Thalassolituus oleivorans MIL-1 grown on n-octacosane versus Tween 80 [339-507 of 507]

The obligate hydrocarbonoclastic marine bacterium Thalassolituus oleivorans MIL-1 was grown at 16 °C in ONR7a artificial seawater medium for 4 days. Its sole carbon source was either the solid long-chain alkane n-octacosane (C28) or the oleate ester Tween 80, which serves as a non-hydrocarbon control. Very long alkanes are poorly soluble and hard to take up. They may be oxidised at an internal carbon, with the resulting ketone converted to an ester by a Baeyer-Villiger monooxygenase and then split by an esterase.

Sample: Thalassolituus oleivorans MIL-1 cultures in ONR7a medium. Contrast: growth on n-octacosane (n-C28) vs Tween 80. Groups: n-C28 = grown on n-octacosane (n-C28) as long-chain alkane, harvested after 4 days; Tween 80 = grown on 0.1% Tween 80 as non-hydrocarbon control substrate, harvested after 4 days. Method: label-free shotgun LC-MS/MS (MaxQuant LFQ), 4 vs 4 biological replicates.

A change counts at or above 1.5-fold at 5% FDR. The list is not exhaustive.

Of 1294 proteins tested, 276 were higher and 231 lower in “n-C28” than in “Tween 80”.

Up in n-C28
- TOL_2831 (TonB-dependent outer membrane cobalamin receptor); 1.9×, 4/4 agree, q=4e-06
- TOL_3475 (Alpha-2-macroglobulin); 1.8×, 4/4 agree, q=0.002
- TOL_0304 (Penicillin-binding protein 1B); 1.8×, 2/2 agree, q=0.03
- TOL_0374 (Type VI secretion protein, EvpB/family); 1.8×, 4/4 agree, q=4e-06
- uspA (Universal stress global response regulator); 1.8×, 4/4 agree, q=0.02
- TOL_3672 (HemY N-terminal domain-containing protein); 1.8×, 4/4 agree, q=7e-05
- TOL_0181 (Uncharacterized protein); 1.8×, 3/3 agree, q=0.005
- TOL_0271 (Response regulatory domain-containing protein); 1.8×, 4/4 agree, q=0.01
- rplT (50S ribosomal protein L20); 1.8×, 4/4 agree, q=0.001
- TOL_3037 (Sulfurtransferase); 1.8×, 4/4 agree, q=0.02
- TOL_2123 (Lipoprotein); 1.8×, 4/4 agree, q=0.01
- nqrC (Na(+)-translocating NADH-quinone reductase subunit C); 1.8×, 4/4 agree, q=0.0002
- leuD (3-isopropylmalate dehydratase small subunit); 1.8×, 4/4 agree, q=0.006
- TOL_3242 (Tfp pilus assembly protein, ATPase PilM); 1.8×, 4/4 agree, q=0.0002
- TOL_2290 (Polysaccharide chain length determinant N-terminal domain-containing protein); 1.8×, 4/4 agree, q=0.0001
- TOL_0904 (DUF4442 domain-containing protein); 1.8×, 4/4 agree, q=0.0006
- TOL_0402 (Cytochrome b); 1.8×, 4/4 agree, q=0.01
- TOL_0775 (Peroxiredoxin); 1.8×, 4/4 agree, q=0.0005
- TOL_0077 (Cytochrome c4); 1.8×, 4/4 agree, q=0.0003
- TOL_2650 (histidine kinase); 1.7×, 4/4 agree, q=0.03
- rplW (50S ribosomal protein L23); 1.7×, 4/4 agree, q=0.001
- TOL_1532 (FimV N-terminal domain-containing protein); 1.7×, 4/4 agree, q=7e-05
- TOL_0057 (DUF11 domain-containing protein); 1.7×, 4/4 agree, q=0.04
- cspA2 (Cold-inducible RNA chaperone and anti-terminator); 1.7×, 4/4 agree, q=0.001
- TOL_2150 (Transcriptional regulator, LysR family protein); 1.7×, 4/4 agree, q=0.0005
- rpmG (50S ribosomal protein L33); 1.7×, 4/4 agree, q=0.007
- TOL_1833 (Sulfite reductase, beta subunit (Hemoprotein)); 1.7×, 4/4 agree, q=3e-05
- DosP (Multifuntional c-di-GMP phosphodiesterase,heme-regulated oxygen sensor and signal transduction membrane protein); 1.7×, 3/3 agree, q=0.005
- TOL_2200 (Outer membrane efflux protein); 1.7×, 4/4 agree, q=0.0006
- rpsO (30S ribosomal protein S15); 1.7×, 4/4 agree, q=0.003
- TOL_0188 (Type I restriction-modification system, M subunit); 1.7×, 4/4 agree, q=0.003
- TOL_1601 (Tetratricopeptide repeat protein); 1.7×, 4/4 agree, q=0.01
- TOL_2194 (Glycoside hydrolase family 42 N-terminal domain-containing protein); 1.7×, 4/4 agree, q=0.01
- TOL_2591 (Flagellar hook protein FlgE); 1.7×, 4/4 agree, q=0.002
- rplI (50S ribosomal protein L9); 1.7×, 4/4 agree, q=0.0003
- TOL_3243 (Penicillin-binding protein); 1.7×, 4/4 agree, q=0.006
- rpsT (30S ribosomal protein S20); 1.7×, 4/4 agree, q=0.001
- atpA (ATP synthase subunit alpha); 1.7×, 4/4 agree, q=0.0006
- TOL_0690 (Type II secretory pathway, component PulF); 1.7×, 4/4 agree, q=0.0005
- TOL_3362 (CBS domain-containing protein); 1.7×, 4/4 agree, q=0.002
- TOL_2389 (Anti-bacteriophage protein A/HamA C-terminal domain-containing protein); 1.7×, 4/4 agree, q=0.006
- rplR (50S ribosomal protein L18); 1.7×, 4/4 agree, q=0.009
- TOL_0163 (FAD-dependent pyridine nucleotide-disulfide oxidoreductase); 1.7×, 4/4 agree, q=6e-05
- rpmD (50S ribosomal protein L30); 1.7×, 4/4 agree, q=0.005
- TOL_0717 (Fatty oxidation complex, alpha subunit); 1.7×, 4/4 agree, q=0.01
- TOL_1008 (Uncharacterized protein); 1.7×, 4/4 agree, q=0.001
- cspA1 (Cold-inducible RNA chaperone and anti-terminator); 1.7×, 4/4 agree, q=0.02
- TOL_1490 (Succinate dehydrogenase cytochrome b556 subunit); 1.7×, 4/4 agree, q=0.009
- TOL_3552 (Salt-induced outer membrane protein); 1.7×, 4/4 agree, q=0.001
- TOL_0068 (Uncharacterized protein); 1.7×, 4/4 agree, q=0.01
- rpmC (50S ribosomal protein L29); 1.7×, 3/3 agree, q=0.02
- rpsF (30S ribosomal protein S6); 1.7×, 4/4 agree, q=0.001
- TOL_1880 (MotA/TolQ/ExbB proton channel family protein); 1.7×, 4/4 agree, q=0.008
- TOL_2530 (Flagellin); 1.6×, 4/4 agree, q=0.0008
- rplO (50S ribosomal protein L15); 1.6×, 4/4 agree, q=0.003
- TOL_0623 (Flagellar motor switch protein FliG); 1.6×, 4/4 agree, q=0.001
- TOL_0364 (Band 7 domain-containing protein); 1.6×, 4/4 agree, q=0.005
- atpH (ATP synthase subunit delta); 1.6×, 4/4 agree, q=0.0002
- nqrB (Na(+)-translocating NADH-quinone reductase subunit B); 1.6×, 4/4 agree, q=0.0003
- TOL_0373 (Type VI secretion protein); 1.6×, 4/4 agree, q=0.0009
- TOL_0164 (HupA gene product); 1.6×, 4/4 agree, q=0.003
- secD (Protein translocase subunit SecD); 1.6×, 4/4 agree, q=6e-05
- TOL_1810 (Thiamin biosynthesis lipoprotein ApbE); 1.6×, 4/4 agree, q=0.003
- rplK (50S ribosomal protein L11); 1.6×, 4/4 agree, q=0.005
- queA (S-adenosylmethionine:tRNA ribosyltransferase-isomerase); 1.6×, 4/4 agree, q=0.01
- rplB (50S ribosomal protein L2); 1.6×, 4/4 agree, q=0.0008
- TOL_2417 (Urea carboxylase-associated protein 1); 1.6×, 3/3 agree, q=0.01
- rpsK (30S ribosomal protein S11); 1.6×, 4/4 agree, q=0.0007
- TOL_1466 (Alanine dehydrogenase); 1.6×, 4/4 agree, q=0.002
- TOL_1132 (DNA topoisomerase I); 1.6×, 3/3 agree, q=0.02
- TOL_2511 (CheY-like receiver protein); 1.6×, 4/4 agree, q=0.03
- atpG (ATP synthase gamma chain); 1.6×, 4/4 agree, q=0.0005
- ahcY (Adenosylhomocysteinase); 1.6×, 4/4 agree, q=0.0003
- rpsU (30S ribosomal protein S21); 1.6×, 4/4 agree, q=0.0006
- TOL_3673 (Uroporphyrin-III C-methyltransferase); 1.6×, 4/4 agree, q=0.001
- rplF (50S ribosomal protein L6); 1.6×, 4/4 agree, q=0.0001
- TOL_0664 (Uncharacterized protein); 1.6×, 4/4 agree, q=0.003
- rplC (50S ribosomal protein L3); 1.6×, 4/4 agree, q=0.0002
- TOL_1361 (AcrA/AcrE family protein); 1.6×, 4/4 agree, q=0.007
- nqrA (Na(+)-translocating NADH-quinone reductase subunit A); 1.6×, 4/4 agree, q=0.002
- TOL_1618 (CysB gene product); 1.6×, 4/4 agree, q=0.0002
- TOL_3658 (Uncharacterized protein); 1.6×, 4/4 agree, q=0.001
- TOL_2279 (GlgA3 gene product); 1.6×, 4/4 agree, q=0.004
- TOL_1349 (Hypoxanthine-guanine phosphoribosyltransferase); 1.6×, 4/4 agree, q=0.002
- rplY (50S ribosomal protein L25); 1.6×, 4/4 agree, q=0.001
- TOL_2690 (Oxaloacetate decarboxylase); 1.6×, 4/4 agree, q=9e-05
- TOL_2578 (O-antigen polymerase); 1.6×, 4/4 agree, q=0.01
- rsmH (Ribosomal RNA small subunit methyltransferase H); 1.6×, 4/4 agree, q=0.007
- rplJ (50S ribosomal protein L10); 1.6×, 4/4 agree, q=0.002
- TOL_2360 (OmpA-like domain-containing protein); 1.5×, 4/4 agree, q=0.0005
- TOL_2157 (Acyl-CoA synthase); 1.5×, 4/4 agree, q=0.002
- TOL_0943 (Extragenic suppressor protein SuhB); 1.5×, 4/4 agree, q=0.003
- TOL_3621 (GTP-binding multipass membrane protein); 1.5×, 4/4 agree, q=0.0001
- trmA (tRNA/tmRNA (uracil-C(5))-methyltransferase); 1.5×, 4/4 agree, q=0.03
- TOL_1241 (Acetyl-CoA acetyltransferase); 1.5×, 4/4 agree, q=0.0001
- TOL_0157 (CheY-like receiver protein); 1.5×, 4/4 agree, q=0.01
- TOL_1834 (Oxidoreductase probably involved in sulfite reduction); 1.5×, 4/4 agree, q=0.02
- rpsM (30S ribosomal protein S13); 1.5×, 4/4 agree, q=0.0007
- TOL_2904 (Uncharacterized protein); 1.5×, 4/4 agree, q=0.009
- rplS (50S ribosomal protein L19); 1.5×, 4/4 agree, q=0.002

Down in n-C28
- TOL_1577 (Alpha/beta hydrolase fold protein); 1.7×, 2/2 agree, q=0.008
- TOL_2701 (Metallo-beta-lactamase family protein); 1.7×, 4/4 agree, q=0.03
- glnD (Bifunctional uridylyltransferase/uridylyl-removing enzyme); 1.7×, 3/3 agree, q=0.003
- TOL_0169 (HDOD domain-containing protein); 1.7×, 4/4 agree, q=0.01
- TOL_3423 (Alpha/beta hydrolase); 1.7×, 2/2 agree, q=0.02
- TOL_1615 (3-deoxy-7-phosphoheptulonate synthase); 1.7×, 4/4 agree, q=6e-06
- TOL_0972 (Magnesium and cobalt efflux protein CorC); 1.7×, 4/4 agree, q=0.001
- TOL_0259 (DUF484 domain-containing protein); 1.7×, 4/4 agree, q=0.02
- rhlB (ATP-dependent RNA helicase RhlB); 1.7×, 4/4 agree, q=0.0006
- TOL_1940 (ABC transporter-like protein); 1.7×, 3/3 agree, q=0.02
- TOL_1051 (Cysteine synthase); 1.7×, 4/4 agree, q=0.0003
- ribH (6,7-dimethyl-8-ribityllumazine synthase); 1.7×, 4/4 agree, q=0.001
- ribA (GTP cyclohydrolase-2); 1.7×, 4/4 agree, q=0.01
- recA (Protein RecA); 1.7×, 4/4 agree, q=0.0001
- tsaD (tRNA N6-adenosine threonylcarbamoyltransferase); 1.6×, 4/4 agree, q=0.0008
- TOL_1586 (Nucleoid-associated protein TOL_1586); 1.6×, 4/4 agree, q=0.003
- asd (Aspartate-semialdehyde dehydrogenase); 1.6×, 4/4 agree, q=7e-05
- TOL_3544 (Acetyl-CoA acetyltransferase); 1.6×, 4/4 agree, q=0.0001
- TOL_2319 (Patatin); 1.6×, 4/4 agree, q=0.03
- TOL_1498 (Succinyl-CoA ligase); 1.6×, 4/4 agree, q=5e-05
- TOL_1265 (Inosine-5-monophosphate dehydrogenase); 1.6×, 4/4 agree, q=9e-05
- ispH (4-hydroxy-3-methylbut-2-enyl diphosphate reductase); 1.6×, 3/3 agree, q=0.006
- TOL_3029 (tRNA threonylcarbamoyladenosine biosynthesis protein TsaE); 1.6×, 2/2 agree, q=0.01
- TOL_1457 (Nitrate-binding protein NasS); 1.6×, 4/4 agree, q=0.01
- TOL_2195 (Nucleoside-diphosphate-sugar pyrophosphorylase); 1.6×, 2/2 agree, q=0.04
- TOL_3625 (DNA-binding response regulator CpxR); 1.6×, 4/4 agree, q=0.04
- TOL_3030 (Bifunctional NAD(P)H-hydrate repair enzyme); 1.6×, 2/2 agree, q=0.008
- TOL_1827 (Two-component response regulator); 1.6×, 4/4 agree, q=0.007
- TOL_2308 (Peptidyl-prolyl cis-trans isomerase); 1.6×, 4/4 agree, q=0.004
- TOL_1754 (Glutathione reductase); 1.6×, 4/4 agree, q=0.001
- TOL_1190 (Uncharacterized conserved protein (Some members contain a von Willebrand factor type A (VWA) domain)); 1.6×, 4/4 agree, q=0.0007
- TOL_2526 (Peptide chain release factor 2); 1.6×, 4/4 agree, q=0.04
- TOL_0546 (Co/Zn/Cd efflux system component); 1.6×, 4/4 agree, q=0.001
- TOL_0218 (Gamma-glutamyltransferase); 1.6×, 3/3 agree, q=0.01
- nadK (NAD kinase); 1.6×, 4/4 agree, q=0.003
- ispF (2-C-methyl-D-erythritol 2,4-cyclodiphosphate synthase); 1.6×, 4/4 agree, q=0.05
- thiI (Probable tRNA sulfurtransferase); 1.6×, 4/4 agree, q=0.03
- TOL_0587 (Conjugal transfer protein TraF); 1.6×, 4/4 agree, q=4e-05
- TOL_0144 (ABC transporter phosphate binding periplasmic component); 1.6×, 4/4 agree, q=0.003
- fadA (3-ketoacyl-CoA thiolase); 1.6×, 4/4 agree, q=3e-05
- TOL_2992 (Hydrolase yhcX); 1.6×, 4/4 agree, q=0.01
- TOL_1764 (Nucleotide sugar dehydrogenase); 1.6×, 4/4 agree, q=0.03
- TOL_0644 (Probable acyl-CoA dehydrogenase); 1.6×, 4/4 agree, q=0.0001
- trmB (tRNA (guanine-N(7)-)-methyltransferase); 1.6×, 4/4 agree, q=0.02
- surE (5-nucleotidase SurE); 1.6×, 4/4 agree, q=0.005
- minC (Probable septum site-determining protein MinC); 1.6×, 4/4 agree, q=0.02
- dnaK (Chaperone protein DnaK); 1.6×, 4/4 agree, q=0.0001
- TOL_3000 (Probable two-component response regulator); 1.6×, 4/4 agree, q=0.01
- TOL_1118 (MutT/NUDIX family protein); 1.5×, 2/2 agree, q=0.04
- TOL_3602 (Signal transduction protein); 1.5×, 4/4 agree, q=0.007
- ackA (Acetate kinase); 1.5×, 4/4 agree, q=0.02
- pdxA (4-hydroxythreonine-4-phosphate dehydrogenase); 1.5×, 4/4 agree, q=0.05
- TOL_3150 (Periplasmic immunogenic protein); 1.5×, 4/4 agree, q=0.002
- TOL_1139 (DUF2797 domain-containing protein); 1.5×, 4/4 agree, q=0.01
- TOL_2929 (Salt-induced outer membrane protein); 1.5×, 2/2 agree, q=0.03
- TOL_0987 (Oxidoreductase, FAD/FMN-binding superfamily); 1.5×, 4/4 agree, q=0.0002
- orn (Oligoribonuclease); 1.5×, 4/4 agree, q=0.006
- TOL_2332 (Glutathione S-transferase-like protein); 1.5×, 4/4 agree, q=0.002
- gcvT (Aminomethyltransferase); 1.5×, 4/4 agree, q=0.03
- panC (Pantothenate synthetase); 1.5×, 4/4 agree, q=0.02
- TOL_2778 (Deoxyribodipyrimidine photolyase); 1.5×, 4/4 agree, q=0.02
- TOL_0339 (Esterase/lipase/thioesterase family protein); 1.5×, 4/4 agree, q=0.01
- TOL_1216 (Putative nucleotidyltransferase); 1.5×, 3/3 agree, q=0.03
- TOL_1786 (Uroporphyrin-III C-methyltransferase-like protein); 1.5×, 4/4 agree, q=0.03
- TOL_1028 (secretion protein HlyD family protein); 1.5×, 4/4 agree, q=0.0003
- TOL_0682 (Uncharacterized protein); 1.5×, 4/4 agree, q=3e-05
- TOL_1526 (UspA domain-containing protein); 1.5×, 4/4 agree, q=0.008
- TOL_0816 (CBS domain protein); 1.5×, 4/4 agree, q=0.007
- TOL_0099 (Lysophospholipase); 1.5×, 4/4 agree, q=0.01